== MYO18A (Unconventional myosin-XVIIIa) in Homo sapiens (entries 1 to 271 of 1085) ==

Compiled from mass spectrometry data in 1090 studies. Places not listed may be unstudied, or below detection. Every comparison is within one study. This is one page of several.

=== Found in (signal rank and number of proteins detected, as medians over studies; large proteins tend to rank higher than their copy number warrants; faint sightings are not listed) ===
NALM-6 cells [rank 75 of 8100 (1 study)]
iPSC-derived neural cells [rank 160 of 8300 (1 study)]
iPSC-derived neuronal cells [rank 190 of 7600 (1 study)]
JJN-3 cells [rank 220 of 8400 (1 study)]
prefrontal cortex [rank 230 of 8500 (1 study)]
TEX cells [rank 200 of 6800 (1 study)]
iPSC-derived cardioids [rank 170 of 4600 (1 study)]
ME-1 cells [rank 230 of 5800 (1 study)]
premotor cortex [rank 180 of 3700 (1 study)]
CD34+ hematopoietic stem/progenitor cells [rank 260 of 7000 (1 study)]
spleen [rank 180 of 3200 (1 study)]
A549 cells (Homo sapiens with Simian adenovirus Y25 with Severe acute respiratory syndrome coronavirus 2) [rank 290 of 6400 (1 study)]
bone marrow-derived mesenchymal stromal cells [rank 95 of 650 (1 study)]
RS4;11 cells [rank 300 of 5800 (1 study)]
KBM-7 cells [rank 360 of 7500 (1 study)]
Kasumi-1 cells [rank 280 of 4500 (3 studies, 110 to 3100)]
Huh7 cells (Homo sapiens with MERS coronavirus) [rank 350 of 6900 (1 study)]
THP-1 macrophages (Homo sapiens with Vaccinia virus) [rank 360 of 7200 (1 study)]
synovial membrane [rank 360 of 7000 (1 study)]
KMS-34 cells [rank 300 of 4700 (1 study)]
Huh7 cells (Homo sapiens with SARS coronavirus) [rank 360 of 6500 (1 study)]
UPMD2 cells [rank 260 of 3200 (1 study)]
Mono-Mac-6 cells [rank 360 of 6000 (1 study)]
hippocampal graft (Homo sapiens with Mus musculus) [rank 410 of 7600 (1 study)]
fibroblasts (Homo sapiens with Murine respirovirus) [rank 410 of 7300 (1 study)]
pancreatic neuroendocrine neoplasm [rank 400 of 7000 (1 study)]
NCI-H929 cells [rank 450 of 8500 (1 study)]
OCI-AML2 cells [rank 390 of 6100 (1 study)]
articular chondrocytes [rank 450 of 7200 (1 study)]
entorhinal cortex [rank 370 of 4800 (1 study)]
CA1 region of hippocampus [rank 390 of 5300 (1 study)]
MRC-5 cells (Homo sapiens with Simian adenovirus Y25 with Severe acute respiratory syndrome coronavirus 2) [rank 420 of 5900 (1 study)]
perirhinal cortex [rank 380 of 4900 (1 study)]
cortical organoids [rank 380 of 4900 (4 studies, 180 to 2100)]
pleura [rank 420 of 5500 (1 study)]
iPSC-derived retinal pigment epithelium [rank 500 of 7600 (1 study)]
A549-hACE2 cells [rank 470 of 6700 (1 study)]
MDA-MB-468 cells [rank 430 of 5600 (5 studies, 270 to 1600)]
MM6 cells [rank 440 of 5900 (1 study)]
HEK293A cells [rank 390 of 4400 (1 study)]
LOUCY cells [rank 360 of 3600 (1 study)]
LS180 cells [rank 620 of 11000 (1 study)]
HFFF-TERT fibroblasts (Homo sapiens with Human betaherpesvirus 5) [rank 500 of 7000 (2 studies, 470 to 530)]
N/TERT-1 keratinocytes [rank 500 of 6900 (1 study)]
1BR3-hTERT cells [rank 530 of 7400 (1 study)]
peripheral blood leukocytes [rank 390 of 4100 (1 study)]
A549-hACE2 cells (Homo sapiens with Severe acute respiratory syndrome coronavirus 2) [rank 510 of 6700 (1 study)]
SKOV3-IP1 cells [rank 500 of 6300 (1 study)]
stem cell-derived cardiomyocyte aggregates [rank 390 of 4000 (1 study)]
OCI-Ly1 cells [rank 560 of 7900 (1 study)]
UPMM3 cells [rank 360 of 3200 (1 study)]
cultured breast cell line [rank 540 of 6900 (1 study)]
CD34+ bone marrow cells [rank 410 of 4100 (1 study)]
PEER cells [rank 380 of 3400 (1 study)]
mesangial cells [rank 540 of 6800 (1 study)]
embryoid bodies [rank 560 of 7200 (1 study)]
low-density neutrophils [rank 380 of 3200 (1 study)]
LM2 cells [rank 570 of 7400 (1 study)]
GP2d cells [rank 530 of 6200 (1 study)]
fibroblasts (Homo sapiens with Human betaherpesvirus 5) [rank 580 of 6900 (1 study)]
midbrain organoids [rank 470 of 4400 (2 studies, 440 to 510)]
Capan-2 cells [rank 500 of 4900 (1 study)]
peripheral blood AML blasts [rank 530 of 5500 (1 study)]
monocyte-derived dendritic cells [rank 330 of 2100 (1 study)]
neutrophils [rank 400 of 3100 (4 studies, 140 to 1200)]
UPMM2 cells [rank 400 of 3000 (1 study)]
peripheral blood leukemia cells [rank 550 of 5600 (3 studies, 530 to 610)]
cardiac organoids [rank 540 of 5200 (2 studies, 350 to 730)]
SNU-C5 cells (Homo sapiens with Escherichia coli) [rank 730 of 9100 (1 study)]
SW1990 cells [rank 640 of 7000 (1 study)]
organotypic epidermis [rank 640 of 6700 (1 study)]
CCRF-CEM cells [rank 480 of 3600 (1 study)]
choroid plexus organoids [rank 620 of 6300 (1 study)]
TIG-3 cells [rank 650 of 6700 (1 study)]
right atrium [rank 580 of 5200 (2 studies, 380 to 770)]
A549 cells (Homo sapiens with Human adenovirus C serotype 5) [rank 600 of 5600 (1 study)]
memory T cells [rank 600 of 5500 (1 study)]
MOLT-4 cells [rank 610 of 5600 (2 studies, 430 to 790)]
luminal progenitor cells [rank 620 of 5800 (1 study)]
HFFF2 cells (Homo sapiens with Human betaherpesvirus 5) [rank 680 of 6800 (1 study)]
SNU-C5 cells [rank 730 of 8000 (1 study)]
HFFF2 cells [rank 670 of 6700 (1 study)]
acute myeloid leukemia cells [rank 540 of 4300 (1 study)]
MD55A3 cells [rank 730 of 7700 (1 study)]
iPSC-derived neurons [rank 700 of 6900 (5 studies, 500 to 1800)]
HaCaT cells (Homo sapiens with Human alphaherpesvirus 1) [rank 640 of 5800 (1 study)]
MEL202 R625G-DEG cells [rank 760 of 7900 (1 study)]
fibroblasts [rank 750 of 7300 (3 studies, 430 to 2800)]
cerebral cortex [rank 640 of 5500 (5 studies, 480 to 1600)]
fibroblasts (Homo sapiens with human cytomegalovirus) [rank 720 of 6600 (1 study)]
CD4+CCR6+ T cells [rank 630 of 5000 (1 study)]
metastatic pancreatic ductal adenocarcinoma tumor [rank 740 of 7000 (1 study)]
SK-OV-3 cells [rank 590 of 4400 (4 studies, 430 to 1000)]
iPSC-derived cardiomyocytes [rank 690 of 6000 (7 studies, 140 to 2800)]
T-ALL cells [rank 620 of 4800 (2 studies, 310 to 930)]
brain organoids (Homo sapiens with Oropouche virus) [rank 660 of 5200 (1 study)]
kidney tubular epithelial cells [rank 880 of 9200 (1 study)]
pericytes [rank 740 of 6500 (1 study)]
HCCLM3 cells [rank 710 of 5800 (1 study)]
D283 Med cells [rank 910 of 9600 (1 study)]
hippocampus [rank 610 of 4200 (3 studies, 400 to 630)]
Huh7 cells (Homo sapiens with Severe acute respiratory syndrome coronavirus 2) [rank 830 of 7600 (1 study)]
iPSC-derived microglia [rank 770 of 6500 (3 studies, 110 to 880)]
head and neck squamous cell carcinoma tumor [rank 920 of 9200 (1 study)]
ML-2 cells [rank 730 of 5800 (1 study)]
platelets [rank 560 of 3300 (6 studies, 270 to 890)]
KG-1a cells [rank 750 of 6000 (1 study)]
HL-60 cells [rank 750 of 5800 (2 studies, 700 to 810)]
pluripotent stem cell-derived neurons [rank 630 of 4100 (1 study)]
kidney tubulointerstitium [rank 820 of 6800 (1 study)]
AML blasts [rank 770 of 5800 (2 studies, 590 to 940)]
HFFF-TERT fibroblasts [rank 840 of 6900 (2 studies, 440 to 1200)]
MCF7 and T47D cells [rank 870 of 7400 (1 study)]
testis [rank 770 of 5700 (1 study)]
cervical squamous cell carcinoma cells [rank 810 of 6300 (1 study)]
regulatory T cells [rank 570 of 3100 (1 study)]
medulloblastoma tumor [rank 950 of 8300 (1 study)]
GSC456 glioblastoma stem cells [rank 870 of 7000 (1 study)]
valve interstitial cells [rank 910 of 7600 (1 study)]
RC-K8 cells [rank 940 of 7800 (1 study)]
NCI-H1568 cells [rank 900 of 7200 (1 study)]
left atrium [rank 770 of 5300 (1 study)]
intestinal epithelial cell monolayers [rank 790 of 5500 (1 study)]
PLB-985 cells [rank 820 of 5900 (1 study)]
HBEC3-KT cells [rank 730 of 4600 (1 study)]
skeletal muscle fibers [rank 510 of 2300 (6 studies, 370 to 1200)]
leukocytes [rank 320 of 880 (1 study)]
enteroids [rank 850 of 6300 (1 study)]
pericytes (Homo sapiens with Human immunodeficiency virus 1 with Severe acute respiratory syndrome coronavirus 2) [rank 880 of 6500 (1 study)]
OCI-AML5 cells [rank 840 of 5900 (1 study)]
A549 cells (Homo sapiens with Influenza A virus) [rank 920 of 7100 (4 studies, 330 to 1900)]
HFFF-TERT fibroblasts (Homo sapiens with Vaccinia virus) [rank 930 of 6900 (2 studies, 510 to 1400)]
bronchial epithelial cells (Homo sapiens with Severe acute respiratory syndrome-related coronavirus) [rank 830 of 5400 (1 study)]
pericytes (Homo sapiens with Severe acute respiratory syndrome coronavirus 2) [rank 920 of 6500 (1 study)]
TT cells [rank 1000 of 8100 (1 study)]
SK-MEL-28 cells [rank 1200 of 11000 (1 study)]
retinal pigment epithelium [rank 980 of 7100 (1 study)]
OECM-1 cells [rank 960 of 6700 (1 study)]
endothelial colony forming cells [rank 1100 of 8300 (1 study)]
THP-1 cells (Homo sapiens with Semliki Forest virus) [rank 830 of 4900 (1 study)]
bronchial epithelial cells (Homo sapiens with Severe acute respiratory syndrome coronavirus 2) [rank 870 of 5400 (1 study)]
liver spheroids [rank 720 of 3700 (2 studies, 510 to 940)]
THP-1 cells [rank 850 of 5100 (15 studies, middle half 560 to 1200)]
blood neutrophils [rank 700 of 3500 (10 studies, middle half 490 to 900)]
U937 cells [rank 910 of 5800 (5 studies, 230 to 1200)]
U1 cells (Homo sapiens with Human immunodeficiency virus 1) [rank 960 of 6400 (1 study)]
intestinal organoid monolayers (Homo sapiens with microbial community) [rank 970 of 6300 (1 study)]
vertebra bone marrow [rank 900 of 5400 (1 study)]
tumor [rank 960 of 6200 (1 study)]
bone marrow leukemic blasts [rank 570 of 2200 (1 study)]
skin dermal-epidermal junction [rank 370 of 920 (1 study)]
intestine [rank 620 of 2600 (1 study)]
HaCaT cells [rank 940 of 5800 (5 studies, 640 to 2400)]
lymphoblastoid cells [rank 740 of 3600 (2 studies, 380 to 1100)]
hTERT RPE-1 cells [rank 1000 of 7100 (3 studies, 310 to 1900)]
MDA-MB-231-LM2 cells [rank 930 of 5600 (1 study)]
MOLM-13 cells [rank 950 of 5800 (3 studies, 700 to 2200)]
GAMG cells [rank 1000 of 7000 (2 studies, 720 to 1400)]
induced neurons [rank 950 of 5900 (5 studies, 510 to 1200)]
KG-1 cells [rank 980 of 6000 (1 study)]
SK-BR-3 cells [rank 940 of 5600 (3 studies, 140 to 1200)]
SNU-423 cells [rank 1000 of 6600 (1 study)]
cerebellum [rank 780 of 3700 (5 studies, 430 to 1700)]
P12-ICHIKAWA cells [rank 750 of 3300 (1 study)]
HFFF-TERT fibroblasts (Homo sapiens with human cytomegalovirus) [rank 980 of 5800 (1 study)]
LS1034 cells [rank 1200 of 7900 (1 study)]
AsPC-1 cells [rank 820 of 4000 (3 studies, 570 to 840)]
iPSC-derived midbrain progenitor cells [rank 1100 of 6700 (1 study)]
conventional CD4+ T cells [rank 710 of 3000 (1 study)]
mesenchymal stem cells [rank 1100 of 6900 (2 studies, 840 to 1300)]
SW480 and SW620 cells [rank 790 of 3700 (1 study)]
SKM-1 cells [rank 1000 of 6000 (1 study)]
AML cells [rank 990 of 5700 (3 studies, 550 to 1200)]
naive T cells [rank 970 of 5400 (1 study)]
1321N1 cells [rank 1400 of 11000 (1 study)]
EOL-1 cells [rank 1000 of 5900 (1 study)]
proximal tubular epithelial cells [rank 1100 of 6400 (1 study)]
mature monocyte-derived dendritic cells (Homo sapiens with human herpesvirus 2) [rank 820 of 3800 (1 study)]
left atrial appendage [rank 630 of 2200 (1 study)]
Jurkat cells [rank 1000 of 5600 (19 studies, middle half 730 to 1600)]
SD-1 cells [rank 1000 of 5700 (1 study)]
KM12L4a cells [rank 1000 of 5600 (1 study)]
vertebra [rank 1100 of 5700 (1 study)]
MM.1S cells [rank 1000 of 5600 (8 studies, middle half 490 to 1500)]
KYSE-270 cells [rank 1300 of 8300 (1 study)]
LNCaP AI cells [rank 1100 of 6700 (1 study)]
MIA PaCa-2 cells [rank 1100 of 6100 (9 studies, middle half 620 to 1400)]
A549 cells (Homo sapiens with Influenza B virus) [rank 1000 of 5300 (1 study)]
foreskin fibroblasts [rank 1000 of 5100 (2 studies, 350 to 1600)]
A549-ACE2 cells [rank 1100 of 6000 (2 studies, 200 to 2000)]
A549-ACE2 cells (Homo sapiens with Severe acute respiratory syndrome coronavirus 2) [rank 1100 of 6000 (2 studies, 220 to 2000)]
iPSC-derived cardiac cells [rank 1200 of 6800 (1 study)]
mobilized peripheral blood CD34+ cells [rank 1300 of 8300 (1 study)]
WI-38 cells [rank 720 of 2500 (1 study)]
pelvis bone marrow [rank 1100 of 5500 (1 study)]
AMO-1 cells [rank 1100 of 5300 (1 study)]
COR-L24 cells [rank 1400 of 8500 (1 study)]
U251 cells [rank 1100 of 5400 (3 studies, 780 to 2000)]
peripheral blood mononuclear cells [rank 1100 of 5900 (5 studies, 170 to 1700)]
SW1463 cells [rank 1400 of 8600 (1 study)]
skull bone marrow [rank 980 of 4300 (1 study)]
esophagus [rank 1000 of 4600 (4 studies, 460 to 1600)]
pelvis [rank 1100 of 5400 (1 study)]
Tig120 fibroblasts [rank 890 of 3500 (1 study)]
HT-29 cells [rank 1300 of 7100 (6 studies, 59 to 2900)]
HFE145 cells [rank 740 of 2400 (1 study)]
monocyte-derived mature dendritic cells (Homo sapiens with Human alphaherpesvirus 2) [rank 950 of 3900 (1 study)]
CD3+ T cells [rank 850 of 3100 (1 study)]
macrophages [rank 920 of 3600 (2 studies, 860 to 980)]
SCaBER cells [rank 1100 of 5400 (1 study)]
A549 cells [rank 1200 of 6300 (26 studies, middle half 820 to 1900)]
KM12 cells [rank 1200 of 5500 (2 studies, 970 to 1300)]
NCI-H660 cells [rank 1500 of 9500 (1 study)]
intermediate monocytes [rank 1000 of 4100 (1 study)]
MRC-5 cells [rank 1100 of 4700 (2 studies, 410 to 1700)]
BT-549 cells [rank 1300 of 7000 (3 studies, 270 to 1900)]
bone marrow [rank 980 of 3800 (2 studies, 700 to 1300)]
medulloblastoma [rank 1400 of 7700 (2 studies, 920 to 1800)]
92-1 cells [rank 860 of 2900 (1 study)]
cultured cancer cells [rank 1500 of 8300 (1 study)]
SEM cells [rank 1400 of 8100 (1 study)]
Burkitt lymphoma tumor [rank 1100 of 4900 (1 study)]
OE33 cells [rank 1100 of 4600 (2 studies, 510 to 1700)]
ileum [rank 950 of 3500 (1 study)]
MOLT-16 cells [rank 930 of 3400 (1 study)]
urothelial tumoroids [rank 1000 of 3800 (1 study)]
3D bone model [rank 930 of 3300 (1 study)]
OCI-AML3 cells [rank 1300 of 6000 (1 study)]
dorsolateral prefrontal cortex [rank 860 of 2800 (1 study)]
gastric cancer cell lines [rank 1400 of 7500 (1 study)]
ACH-3P cells [rank 830 of 2600 (1 study)]
motor cortex [rank 900 of 3000 (1 study)]
heart left ventricle [rank 910 of 3100 (5 studies, 450 to 1300)]
temporal cortex [rank 1100 of 4800 (2 studies, 1000 to 1300)]
RPE1 cells [rank 1100 of 4200 (2 studies, 910 to 1200)]
colorectal cancer organoids [rank 1300 of 6200 (3 studies, 850 to 1400)]
BJ-5ta cells [rank 1300 of 6400 (1 study)]
mature monocyte-derived dendritic cells (Homo sapiens with human herpesvirus 1) [rank 1000 of 3800 (1 study)]
pancreatic tumor epithelium [rank 950 of 3200 (1 study)]
293T cells [rank 1500 of 7600 (1 study)]
Hep3B2.1-7 cells [rank 1400 of 6600 (1 study)]
anterior lens capsule [rank 1300 of 5500 (1 study)]
293T cells (Homo sapiens with Severe acute respiratory syndrome coronavirus 2) [rank 1500 of 7600 (1 study)]
bronchoalveolar lavage fluid [rank 1200 of 4600 (1 study)]
PL-21 cells [rank 1300 of 5700 (1 study)]
prostate cancer organoids [rank 1500 of 7100 (1 study)]
HLE-B3 cells [rank 1200 of 4600 (1 study)]
blood [rank 1000 of 3400 (1 study)]
skull [rank 1100 of 4200 (2 studies)]
QH cells [rank 1000 of 3500 (1 study)]
glioblastoma tumor [rank 990 of 3100 (1 study)]
cardiac microtissue [rank 1000 of 3300 (1 study)]
cancer-associated fibroblasts [rank 1500 of 6700 (2 studies, 720 to 2200)]
hepatocytes [rank 1100 of 3500 (7 studies, 660 to 1900)]
RPMI-8226 cells [rank 1400 of 6200 (2 studies, 580 to 2200)]
HT-1080 cells [rank 1600 of 8500 (2 studies, 1200 to 2100)]
synovial fibroblasts [rank 1400 of 6000 (1 study)]
skeletal muscle [rank 890 of 2400 (12 studies, middle half 700 to 1100)]
bronchial epithelial cells [rank 1200 of 4600 (2 studies, 740 to 1700)]
leukemic stem/progenitor cells [rank 1600 of 7800 (1 study)]
blood platelets [rank 920 of 2600 (4 studies, 430 to 1200)]
hepatic stellate cells [rank 1400 of 6400 (1 study)]
monocyte-derived mature dendritic cells (Homo sapiens with Human alphaherpesvirus 1) [rank 1100 of 3900 (1 study)]
lung microvascular endothelial cells [rank 1200 of 4600 (1 study)]
VL-17A cells [rank 1400 of 6100 (1 study)]
melanoma [rank 1600 of 7300 (3 studies, 180 to 2800)]
keratinocytes [rank 1200 of 4200 (5 studies, 190 to 1800)]
white matter [rank 1000 of 3100 (4 studies, 230 to 1300)]
NUGC-4 cells [rank 880 of 2300 (1 study)]
HPAC cells [rank 1400 of 6100 (1 study)]
kidney cortex [rank 1400 of 6200 (1 study)]